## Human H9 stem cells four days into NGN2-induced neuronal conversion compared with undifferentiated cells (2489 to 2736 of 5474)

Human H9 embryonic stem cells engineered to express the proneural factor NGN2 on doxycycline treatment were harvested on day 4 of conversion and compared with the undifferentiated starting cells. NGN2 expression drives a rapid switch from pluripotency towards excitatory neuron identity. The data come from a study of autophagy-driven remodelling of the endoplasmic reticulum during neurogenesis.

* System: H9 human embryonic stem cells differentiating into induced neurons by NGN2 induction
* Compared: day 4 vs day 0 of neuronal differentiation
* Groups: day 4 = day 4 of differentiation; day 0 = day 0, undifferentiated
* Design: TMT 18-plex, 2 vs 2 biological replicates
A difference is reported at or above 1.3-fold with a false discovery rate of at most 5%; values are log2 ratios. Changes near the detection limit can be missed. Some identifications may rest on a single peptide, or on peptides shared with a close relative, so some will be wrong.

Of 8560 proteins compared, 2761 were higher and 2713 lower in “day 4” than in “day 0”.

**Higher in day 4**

| Gene | Protein id | Protein name | Log2 ratio | q |
| --- | --- | --- | --- | --- |
| KIAA0232 | Q92628 | Uncharacterized protein KIAA0232 | +1.0 | 8e-07 |
| BRMS1L | Q5PSV4 | Breast cancer metastasis-suppressor 1-like protein | +1.0 | 5e-07 |
| SPIRE1 | Q08AE8 | Protein spire homolog 1 | +1.0 | 1e-06 |
| SPON1 | Q9HCB6 | Spondin-1 | +1.0 | 2e-05 |
| FAM91A1 | Q658Y4 | Protein FAM91A1 | +1.0 | 1e-07 |
| TUBGCP5 | Q96RT8 | Gamma-tubulin complex component 5 | +1.0 | 4e-07 |
| RUFY3 | Q7L099 | Protein RUFY3 | +1.0 | 2e-07 |
| RAB4B | P61018 | Ras-related protein Rab-4B | +1.0 | 6e-07 |
| RPLP1 | P05386 | Large ribosomal subunit protein P1 | +1.0 | 8e-07 |
| ERLIN1 | O75477 | Erlin-1 | +1.0 | 1e-07 |
| IRAK4 | Q9NWZ3 | Interleukin-1 receptor-associated kinase 4 | +1.0 | 6e-07 |
| BLOC1S3 | Q6QNY0 | Biogenesis of lysosome-related organelles complex 1 subunit 3 | +1.0 | 6e-05 |
| CLEC16A | Q2KHT3 | Protein CLEC16A | +1.0 | 3e-07 |
| CPPED1 | Q9BRF8 | Serine/threonine-protein phosphatase CPPED1 | +1.0 | 2e-06 |
| LZTS2 | Q9BRK4 | Leucine zipper putative tumor suppressor 2 | +1.0 | 5e-07 |
| FLOT1 | O75955 | Flotillin-1 | +1.0 | 1e-07 |
| ARHGAP32 | A7KAX9 | Rho GTPase-activating protein 32 | +1.0 | 4e-07 |
| FAM174A | Q8TBP5 | Membrane protein FAM174A | +1.0 | 0.0001 |
| MAST4 | O15021 | Microtubule-associated serine/threonine-protein kinase 4 | +1.0 | 4e-06 |
| SLC25A46 | Q96AG3 | Mitochondrial outer membrane protein SLC25A46 | +1.0 | 1e-06 |
| UBXN11 | Q5T124 | UBX domain-containing protein 11 | +1.0 | 3e-05 |
| HOXD12 | P35452 | Homeobox protein Hox-D12 | +1.0 | 3e-06 |
| CHMP3 | Q9Y3E7 | Charged multivesicular body protein 3 | +1.0 | 2e-06 |
| SCRN1 | Q12765 | Secernin-1 | +1.0 | 1e-07 |
| VTI1A | Q96AJ9 | Vesicle transport through interaction with t-SNAREs homolog 1A | +1.0 | 2e-05 |
| PARP4 | Q9UKK3 | Protein mono-ADP-ribosyltransferase PARP4 | +1.0 | 2e-07 |
| HIC2 | Q96JB3 | Hypermethylated in cancer 2 protein | +1.0 | 1e-06 |
| COTL1 | Q14019 | Coactosin-like protein | +1.0 | 2e-07 |
| ABR | Q12979 | Active breakpoint cluster region-related protein | +1.0 | 4e-07 |
| SETD5 | Q9C0A6 | Histone-lysine N-methyltransferase SETD5 | +1.0 | 1e-05 |
| RPA3 | P35244 | Replication protein A 14 kDa subunit | +1.0 | 4e-07 |
| PPP1R13B | Q96KQ4 | Apoptosis-stimulating of p53 protein 1 | +1.0 | 4e-05 |
| LNPK | Q9C0E8 | Endoplasmic reticulum junction formation protein lunapark | +1.0 | 3e-06 |
| GDPGP1 | Q6ZNW5 | GDP-D-glucose phosphorylase 1 | +1.0 | 5e-07 |
| XRN1 | Q8IZH2 | 5'-3' exoribonuclease 1 | +1.0 | 2e-07 |
| RMDN1 | Q96DB5 | Regulator of microtubule dynamics protein 1 | +1.0 | 2e-07 |
| MT-CO3 | P00414 | Cytochrome c oxidase subunit 3 | +1.0 | 7e-07 |
| PTPDC1 | A2A3K4 | Protein tyrosine phosphatase domain-containing protein 1 | +1.0 | 9e-06 |
| UVRAG | Q9P2Y5 | UV radiation resistance-associated gene protein | +1.0 | 1e-05 |
| DCAKD | Q8WVC6 | Dephospho-CoA kinase domain-containing protein | +1.0 | 2e-07 |
| WDR11 | Q9BZH6 | WD repeat-containing protein 11 | +1.0 | 2e-07 |
| KCNC1 | P48547 | Voltage-gated potassium channel KCNC1 | +1.0 | 0.0004 |
| MT-CO2 | P00403 | Cytochrome c oxidase subunit 2 | +1.0 | 5e-06 |
| SAMD8 | Q96LT4 | Sphingomyelin synthase-related protein 1 | +1.0 | 0.0003 |
| PFDN5 | Q99471 | Prefoldin subunit 5 | +1.0 | 2e-07 |
| IRF2BP2 | Q7Z5L9 | Interferon regulatory factor 2-binding protein 2 | +1.0 | 3e-07 |
| ULK3 | Q6PHR2 | Serine/threonine-protein kinase ULK3 | +1.0 | 3e-07 |
| B3GLCT | Q6Y288 | Beta-1,3-glucosyltransferase | +1.0 | 3e-07 |
| TOM1 | O60784 | Target of Myb1 membrane trafficking protein | +1.0 | 3e-07 |
| STAT2 | P52630 | Signal transducer and activator of transcription 2 | +1.0 | 4e-07 |
| ACSS2 | Q9NR19 | Acetyl-coenzyme A synthetase, cytoplasmic | +1.0 | 6e-07 |
| SLC35E2B | P0CK96 | Solute carrier family 35 member E2B | +1.0 | 5e-07 |
| MTCL3 | Q5TF21 | Microtubule cross-linking factor 3 | +1.0 | 7e-06 |
| GUCY1B1 | Q02153 | Guanylate cyclase soluble subunit beta-1 | +1.0 | 0.0005 |
| RADX | Q6NSI4 | RPA-related protein RADX | +1.0 | 5e-05 |
| TIGAR | Q9NQ88 | Fructose-2,6-bisphosphatase TIGAR | +1.0 | 2e-07 |
| CYRIB | Q9NUQ9 | CYFIP-related Rac1 interactor B | +1.0 | 4e-07 |
| YWHAZ | P63104 | 14-3-3 protein zeta/delta | +1.0 | 0.0003 |
| MEGF8 | Q7Z7M0 | Multiple epidermal growth factor-like domains protein 8 | +1.0 | 1e-06 |
| FHIP1B | Q8N612 | FHF complex subunit HOOK-interacting protein 1B | +1.0 | 6e-06 |
| IGDCC3 | Q8IVU1 | Immunoglobulin superfamily DCC subclass member 3 | +1.0 | 8e-06 |
| CTNND2 | Q9UQB3 | Catenin delta-2 | +1.0 | 3e-05 |
| HOMEZ | Q8IX15 | Homeobox and leucine zipper protein Homez | +1.0 | 0.0003 |
| SNRNP27 | Q8WVK2 | U4/U6.U5 small nuclear ribonucleoprotein 27 kDa protein | +1.0 | 0.0001 |
| PGM1 | P36871 | Phosphoglucomutase-1 | +1.0 | 4e-07 |
| MEX3C | Q5U5Q3 | RNA-binding E3 ubiquitin-protein ligase MEX3C | +1.0 | 9e-06 |
| PALLD | Q8WX93 | Palladin | +1.0 | 2e-07 |
| RGS16 | O15492 | Regulator of G-protein signaling 16 | +1.0 | 6e-05 |
| SNPH | O15079 | Syntaphilin | +1.0 | 1e-05 |
| EFS | O43281 | Embryonal Fyn-associated substrate | +1.0 | 7e-06 |
| LSM7 | Q9UK45 | U6 snRNA-associated Sm-like protein LSm7 | +1.0 | 8e-06 |
| GNB4 | Q9HAV0 | Guanine nucleotide-binding protein subunit beta-4 | +1.0 | 3e-06 |
| ATP6V1H | Q9UI12 | V-type proton ATPase subunit H | +1.0 | 2e-07 |
| CAMK2G | Q13555 | Calcium/calmodulin-dependent protein kinase type II subunit gamma | +1.0 | 1e-05 |
| SARM1 | Q6SZW1 | NAD(+) hydrolase SARM1 | +1.0 | 7e-07 |
| SLC9A9 | Q8IVB4 | Sodium/hydrogen exchanger 9 | +1.0 | 0.001 |
| VPS37B | Q9H9H4 | Vacuolar protein sorting-associated protein 37B | +1.0 | 2e-07 |
| GNB1 | P62873 | Guanine nucleotide-binding protein G(I)/G(S)/G(T) subunit beta-1 | +1.0 | 9e-07 |
| PTGR1 | Q14914 | Prostaglandin reductase 1 | +1.0 | 4e-07 |
| UNC119B | A6NIH7 | Protein unc-119 homolog B | +1.0 | 1e-06 |
| CMBL | Q96DG6 | Carboxymethylenebutenolidase homolog | +1.0 | 2e-07 |
| ATG7 | O95352 | Ubiquitin-like modifier-activating enzyme ATG7 | +1.0 | 3e-07 |
| SNX15 | Q9NRS6 | Sorting nexin-15 | +1.0 | 1e-06 |
| ACADSB | P45954 | Short/branched chain specific acyl-CoA dehydrogenase, mitochondrial | +1.0 | 4e-07 |
| PIP5K1C | O60331 | Phosphatidylinositol 4-phosphate 5-kinase type-1 gamma | +1.0 | 2e-07 |
| RFTN1 | Q14699 | Raftlin | +1.0 | 3e-05 |
| MED13L | Q71F56 | Mediator of RNA polymerase II transcription subunit 13-like | +1.0 | 1e-06 |
| NRBP2 | Q9NSY0 | Nuclear receptor-binding protein 2 | +1.0 | 7e-06 |
| GCFC2 | P16383 | Intron Large complex component GCFC2 | +1.0 | 2e-07 |
| FRA10AC1 | Q70Z53 | Protein FRA10AC1 | +1.0 | 6e-07 |
| MBD1 | Q9UIS9 | Methyl-CpG-binding domain protein 1 | +1.0 | 6e-06 |
| CAPN2 | P17655 | Calpain-2 catalytic subunit | +1.0 | 2e-07 |
| SLFN5 | Q08AF3 | Schlafen family member 5 | +1.0 | 8e-06 |
| ELMO1 | Q92556 | Engulfment and cell motility protein 1 | +1.0 | 2e-07 |
| GXYLT1 | Q4G148 | Glucoside xylosyltransferase 1 | +1.0 | 4e-07 |
| ANKH | Q9HCJ1 | Mineralization regulator ANKH | +1.0 | 5e-05 |
| MYH1 | P12882 | Myosin-1 | +1.0 | 0.0002 |
| AMZ2 | Q86W34 | Archaemetzincin-2 | +1.0 | 5e-07 |
| TMEM192 | Q8IY95 | Transmembrane protein 192 | +1.0 | 6e-07 |
| DECR1 | Q16698 | 2,4-dienoyl-CoA reductase [(3E)-enoyl-CoA-producing], mitochondrial | +1.0 | 8e-07 |
| NR2F6 | P10588 | Nuclear receptor subfamily 2 group F member 6 | +0.9 | 2e-06 |
| HADH | Q16836 | Hydroxyacyl-coenzyme A dehydrogenase, mitochondrial | +0.9 | 2e-07 |
| SHF | Q7M4L6 | SH2 domain-containing adapter protein F | +0.9 | 1e-05 |
| GTF2A1 | P52655 | Transcription initiation factor IIA subunit 1 | +0.9 | 9e-06 |
| KMT2E | Q8IZD2 | Inactive histone-lysine N-methyltransferase 2E | +0.9 | 2e-05 |
| TMLHE | Q9NVH6 | Trimethyllysine dioxygenase, mitochondrial | +0.9 | 5e-06 |
| CD47 | Q08722 | Leukocyte surface antigen CD47 | +0.9 | 2e-07 |
| APAF1 | O14727 | Apoptotic protease-activating factor 1 | +0.9 | 2e-07 |
| ACVR1 | Q04771 | Activin receptor type-1 | +0.9 | 3e-05 |
| SPG21 | Q9NZD8 | Maspardin | +0.9 | 3e-07 |
| CDK5RAP3 | Q96JB5 | CDK5 regulatory subunit-associated protein 3 | +0.9 | 3e-07 |
| MAP2K4 | P45985 | Dual specificity mitogen-activated protein kinase kinase 4 | +0.9 | 2e-07 |
| ULK2 | Q8IYT8 | Serine/threonine-protein kinase ULK2 | +0.9 | 0.0002 |
| SENP5 | Q96HI0 | Sentrin-specific protease 5 | +0.9 | 6e-07 |
| KLHDC8A | Q8IYD2 | Kelch domain-containing protein 8A | +0.9 | 4e-05 |
| CROT | Q9UKG9 | Peroxisomal carnitine O-octanoyltransferase | +0.9 | 4e-06 |
| TTC33 | Q6PID6 | Tetratricopeptide repeat protein 33 | +0.9 | 6e-07 |
| TIGD1 | Q96MW7 | Tigger transposable element-derived protein 1 | +0.9 | 2e-05 |
| GYS1 | P13807 | Glycogen [starch] synthase, muscle | +0.9 | 2e-07 |
| TEAD1 | P28347 | Transcriptional enhancer factor TEF-1 | +0.9 | 3e-05 |
| LAMA1 | P25391 | Laminin subunit alpha-1 | +0.9 | 0.0003 |
| RGS10 | O43665 | Regulator of G-protein signaling 10 | +0.9 | 0.0005 |
| LAMTOR2 | Q9Y2Q5 | Ragulator complex protein LAMTOR2 | +0.9 | 2e-07 |
| TXN2 | Q99757 | Thioredoxin, mitochondrial | +0.9 | 0.0003 |

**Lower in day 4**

| Gene | Protein id | Protein name | Log2 ratio | q |
| --- | --- | --- | --- | --- |
| CHERP | Q8IWX8 | Calcium homeostasis endoplasmic reticulum protein | -0.9 | 8e-07 |
| PSPH | P78330 | Phosphoserine phosphatase | -0.9 | 9e-06 |
| WDR44 | Q5JSH3 | WD repeat-containing protein 44 | -0.9 | 5e-07 |
| TCOF1 | Q13428 | Treacle protein | -0.9 | 3e-07 |
| BIRC6 | Q9NR09 | Dual E2 ubiquitin-conjugating enzyme/E3 ubiquitin-protein ligase BIRC6 | -0.9 | 2e-07 |
| RPL35A | P18077 | Large ribosomal subunit protein eL33 | -0.9 | 5e-06 |
| PEX6 | Q13608 | Peroxisomal ATPase PEX6 | -0.9 | 2e-06 |
| REEP4 | Q9H6H4 | Receptor expression-enhancing protein 4 | -0.9 | 2e-07 |
| CAPG | P40121 | Macrophage-capping protein | -0.9 | 5e-07 |
| FREM2 | Q5SZK8 | FRAS1-related extracellular matrix protein 2 | -0.9 | 8e-07 |
| NOSIP | Q9Y314 | Nitric oxide synthase-interacting protein | -0.9 | 2e-07 |
| PPP3CA | Q08209 | Protein phosphatase 3 catalytic subunit alpha | -0.9 | 3e-06 |
| MELK | Q14680 | Maternal embryonic leucine zipper kinase | -0.9 | 0.0002 |
| PPIB | P23284 | Peptidyl-prolyl cis-trans isomerase B | -0.9 | 2e-06 |
| AFF4 | Q9UHB7 | AF4/FMR2 family member 4 | -0.9 | 9e-06 |
| HNRNPF | P52597 | Heterogeneous nuclear ribonucleoprotein F | -0.9 | 3e-07 |
| POLR1C | O15160 | DNA-directed RNA polymerases I and III subunit RPAC1 | -0.9 | 2e-06 |
| CEP89 | Q96ST8 | Centrosomal protein of 89 kDa | -0.9 | 2e-05 |
| SNUPN | O95149 | Snurportin-1 | -0.9 | 6e-06 |
| DDX41 | Q9UJV9 | Probable ATP-dependent RNA helicase DDX41 | -0.9 | 4e-07 |
| DNAJA3 | Q96EY1 | DnaJ homolog subfamily A member 3, mitochondrial | -0.9 | 3e-07 |
| SV2A | Q7L0J3 | Synaptic vesicle glycoprotein 2A | -0.9 | 3e-07 |
| RPL7A | P62424 | Large ribosomal subunit protein eL8 | -0.9 | 3e-07 |
| PER1 | O15534 | Period circadian protein homolog 1 | -0.9 | 1e-05 |
| PCGF6 | Q9BYE7 | Polycomb group RING finger protein 6 | -0.9 | 1e-06 |
| SLC35F2 | Q8IXU6 | Solute carrier family 35 member F2 | -0.9 | 1e-05 |
| TRABD | Q9H4I3 | TraB domain-containing protein | -0.9 | 5e-05 |
| EBNA1BP2 | Q99848 | Probable rRNA-processing protein EBP2 | -0.9 | 3e-06 |
| SMG5 | Q9UPR3 | Nonsense-mediated mRNA decay factor SMG5 | -0.9 | 2e-06 |
| LAMB2 | P55268 | Laminin subunit beta-2 | -0.9 | 3e-07 |
| MCRS1 | Q96EZ8 | Microspherule protein 1 | -0.9 | 3e-07 |
| MBOAT7 | Q96N66 | Membrane-bound acylglycerophosphatidylinositol O-acyltransferase MBOAT7 | -0.9 | 2e-06 |
| AGO2 | Q9UKV8 | Protein argonaute-2 | -0.9 | 3e-07 |
| ITM2B | Q9Y287 | Integral membrane protein 2B | -0.9 | 6e-05 |
| SLC15A4 | Q8N697 | Solute carrier family 15 member 4 | -0.9 | 3e-06 |
| DCAF15 | Q66K64 | DDB1- and CUL4-associated factor 15 | -0.9 | 1e-05 |
| HMGCR | P04035 | 3-hydroxy-3-methylglutaryl-coenzyme A reductase | -0.9 | 5e-07 |
| POLE2 | P56282 | DNA polymerase epsilon subunit 2 | -0.9 | 2e-06 |
| IQGAP1 | P46940 | Ras GTPase-activating-like protein IQGAP1 | -0.9 | 3e-07 |
| ZYX | Q15942 | Zyxin | -0.9 | 3e-07 |
| ENTR1 | Q96C92 | Endosome-associated-trafficking regulator 1 | -0.9 | 6e-06 |
| PEX3 | P56589 | Peroxisomal biogenesis factor 3 | -0.9 | 9e-07 |
| RPL36A | P83881 | Large ribosomal subunit protein eL42 | -0.9 | 9e-07 |
| RIMKLB | Q9ULI2 | Beta-citrylglutamate synthase B | -0.9 | 0.0002 |
| PSMG4 | Q5JS54 | Proteasome assembly chaperone 4 | -0.9 | 2e-05 |
| USP42 | Q9H9J4 | Ubiquitin carboxyl-terminal hydrolase 42 | -0.9 | 2e-06 |
| DKK3 | Q9UBP4 | Dickkopf-related protein 3 | -0.9 | 0.0001 |
| RPL23 | P62829 | Large ribosomal subunit protein uL14 | -0.9 | 3e-07 |
| MACC1 | Q6ZN28 | Metastasis-associated in colon cancer protein 1 | -0.9 | 0.0003 |
| RPS11 | P62280 | Small ribosomal subunit protein uS17 | -0.9 | 4e-07 |
| GEMIN7 | Q9H840 | Gem-associated protein 7 | -0.9 | 3e-05 |
| DDX49 | Q9Y6V7 | Probable ATP-dependent RNA helicase DDX49 | -0.9 | 3e-07 |
| CCNF | P41002 | Cyclin-F | -0.9 | 0.0001 |
| EEF1A2 | Q05639 | Elongation factor 1-alpha 2 | -0.9 | 5e-07 |
| TANGO6 | Q9C0B7 | Transport and Golgi organization protein 6 homolog | -0.9 | 3e-07 |
| WIZ | O95785 | Protein Wiz | -0.9 | 9e-07 |
| TYSND1 | Q2T9J0 | Peroxisomal leader peptide-processing protease | -0.9 | 9e-06 |
| EIF2AK4 | Q9P2K8 | eIF-2-alpha kinase GCN2 | -0.9 | 3e-07 |
| GAR1 | Q9NY12 | H/ACA ribonucleoprotein complex subunit 1 | -0.9 | 5e-07 |
| IMP3 | Q9NV31 | U3 small nucleolar ribonucleoprotein protein IMP3 | -0.9 | 2e-05 |
| DNAJB5 | O75953 | DnaJ homolog subfamily B member 5 | -0.9 | 4e-07 |
| TAF9 | Q16594 | Transcription initiation factor TFIID subunit 9 | -0.9 | 3e-07 |
| PLSCR1 | O15162 | Phospholipid scramblase 1 | -0.9 | 2e-05 |
| YRDC | Q86U90 | Threonylcarbamoyl-AMP synthase | -0.9 | 3e-07 |
| LNX2 | Q8N448 | Ligand of Numb protein X 2 | -0.9 | 7e-06 |
| TOMM20 | Q15388 | Mitochondrial import receptor subunit TOM20 homolog | -0.9 | 1e-05 |
| RPS9 | P46781 | Small ribosomal subunit protein uS4 | -0.9 | 1e-06 |
| RIT1 | Q92963 | GTP-binding protein Rit1 | -0.9 | 8e-07 |
| RIOX2 | Q8IUF8 | Ribosomal oxygenase 2 | -0.9 | 3e-07 |
| MIDN | Q504T8 | Midnolin | -0.9 | 3e-05 |
| ASNS | P08243 | Asparagine synthetase [glutamine-hydrolyzing] | -0.9 | 3e-07 |
| TUBE1 | Q9UJT0 | Tubulin epsilon chain | -0.9 | 7e-07 |
| ZNHIT2 | Q9UHR6 | Zinc finger HIT domain-containing protein 2 | -0.9 | 1e-06 |
| METTL25 | Q8N6Q8 | Probable methyltransferase-like protein 25 | -0.9 | 2e-06 |
| SNCB | Q16143 | Beta-synuclein | -0.9 | 4e-06 |
| AKIRIN2 | Q53H80 | Akirin-2 | -0.9 | 4e-05 |
| MFSD10 | Q14728 | Major facilitator superfamily domain-containing protein 10 | -0.9 | 7e-07 |
| C8orf33 | Q9H7E9 | UPF0488 protein C8orf33 | -0.9 | 4e-06 |
| STX3 | Q13277 | Syntaxin-3 | -0.9 | 3e-07 |
| OPLAH | O14841 | 5-oxoprolinase | -0.9 | 3e-07 |
| NUDC | Q9Y266 | Nuclear migration protein nudC | -0.9 | 3e-07 |
| IQSEC2 | Q5JU85 | IQ motif and SEC7 domain-containing protein 2 | -0.9 | 1e-05 |
| EMC9 | Q9Y3B6 | ER membrane protein complex subunit 9 | -0.9 | 5e-05 |
| BCL7B | Q9BQE9 | B-cell CLL/lymphoma 7 protein family member B | -0.9 | 8e-06 |
| THOC6 | Q86W42 | THO complex subunit 6 | -0.9 | 3e-07 |
| SNU13 | P55769 | NHP2-like protein 1 | -0.9 | 3e-07 |
| POR | P16435 | NADPH--cytochrome P450 reductase | -0.9 | 3e-07 |
| FAM222B | Q8WU58 | Protein FAM222B | -0.9 | 8e-07 |
| EIF4B | P23588 | Eukaryotic translation initiation factor 4B | -0.9 | 3e-07 |
| TSC22D1 | Q15714 | TSC22 domain family protein 1 | -0.9 | 5e-06 |
| CEP135 | Q66GS9 | Centrosomal protein of 135 kDa | -0.9 | 2e-05 |
| SGO1 | Q5FBB7 | Shugoshin 1 | -0.9 | 6e-05 |
| TTC1 | Q99614 | Tetratricopeptide repeat protein 1 | -0.9 | 6e-07 |
| TTYH1 | Q9H313 | Protein tweety homolog 1 | -0.9 | 0.0001 |
| URB1 | O60287 | Nucleolar pre-ribosomal-associated protein 1 | -0.9 | 7e-07 |
| TUFT1 | Q9NNX1 | Tuftelin | -0.9 | 3e-07 |
| TPGS2 | Q68CL5 | Tubulin polyglutamylase complex subunit 2 | -0.9 | 7e-05 |
| KEAP1 | Q14145 | Kelch-like ECH-associated protein 1 | -0.9 | 7e-07 |
| TRAIP | Q9BWF2 | E3 ubiquitin-protein ligase TRAIP | -0.9 | 1e-06 |
| CEP192 | Q8TEP8 | Centrosomal protein of 192 kDa | -0.9 | 3e-07 |
| NXF1 | Q9UBU9 | Nuclear RNA export factor 1 | -0.9 | 4e-06 |
| YTHDC2 | Q9H6S0 | 3'-5' RNA helicase YTHDC2 | -0.9 | 3e-07 |
| RRBP1 | Q9P2E9 | Ribosome-binding protein 1 | -0.9 | 3e-07 |
| AP3B1 | O00203 | AP-3 complex subunit beta-1 | -0.9 | 3e-07 |
| IFRD1 | O00458 | Interferon-related developmental regulator 1 | -0.9 | 0.0001 |
| IRF4 | Q15306 | Interferon regulatory factor 4 | -0.9 | 0.0002 |
| FTSJ1 | Q9UET6 | tRNA (cytidine(32)/guanosine(34)-2'-O)-methyltransferase | -0.9 | 5e-06 |
| PAPOLG | Q9BWT3 | Poly(A) polymerase gamma | -0.9 | 6e-07 |
| BAZ2A | Q9UIF9 | Bromodomain adjacent to zinc finger domain protein 2A | -0.9 | 4e-07 |
| EOGT | Q5NDL2 | EGF domain-specific O-linked N-acetylglucosamine transferase | -0.9 | 4e-07 |
| POGZ | Q7Z3K3 | Pogo transposable element with ZNF domain | -0.9 | 4e-07 |
| TMEM87A | Q8NBN3 | Transmembrane protein 87A | -0.9 | 4e-07 |
| TTF2 | Q9UNY4 | Transcription termination factor 2 | -0.9 | 8e-07 |
| RPS4X | P62701 | Small ribosomal subunit protein eS4, X isoform | -0.9 | 5e-07 |
| SLC27A6 | Q9Y2P4 | Long-chain fatty acid transport protein 6 | -0.9 | 0.0006 |
| UBN2 | Q6ZU65 | Ubinuclein-2 | -0.9 | 0.002 |
| SCNM1 | Q9BWG6 | Sodium channel modifier 1 | -0.9 | 0.0003 |
| POC1A | Q8NBT0 | POC1 centriolar protein homolog A | -0.9 | 6e-07 |
| FHDC1 | Q9C0D6 | FH2 domain-containing protein 1 | -0.9 | 7e-07 |
| RPL17 | P18621 | Large ribosomal subunit protein uL22 | -0.9 | 1e-06 |
| WNK2 | Q9Y3S1 | Serine/threonine-protein kinase WNK2 | -0.9 | 4e-07 |
| PAPSS2 | O95340 | Bifunctional 3'-phosphoadenosine 5'-phosphosulfate synthase 2 | -0.9 | 2e-05 |
| USP45 | Q70EL2 | Ubiquitin carboxyl-terminal hydrolase 45 | -0.9 | 0.0001 |
| AARS1 | P49588 | Alanine--tRNA ligase, cytoplasmic | -0.9 | 6e-07 |